**PF3D7_1129200 – 26S proteasome regulatory subunit RPN7, putative, Plasmodium falciparum [Q8II71]**

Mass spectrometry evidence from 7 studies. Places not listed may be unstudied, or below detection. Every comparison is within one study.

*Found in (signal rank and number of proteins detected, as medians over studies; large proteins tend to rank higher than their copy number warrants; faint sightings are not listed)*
cultured cells | rank 410 of 3500 (3 studies, 280 to 760)
asexual blood stage (Plasmodium falciparum with Homo sapiens) | rank 910 of 5900 (1 study)
stage V gametocytes | rank 650 of 2300 (1 study)
gametocytes | rank 1200 of 4300 (1 study)
cultured cells (Plasmodium falciparum with Homo sapiens) | rank 1600 of 2500 (1 study)

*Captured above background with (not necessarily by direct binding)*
PfSAMS-GFP-BirA pull-down vs wild-type NF54 control pull-down, in streptavidin pull-downs from schizont-stage Plasmodium falciparum NF54 parasites cultured in human erythrocytes: 2.1-fold (n=3)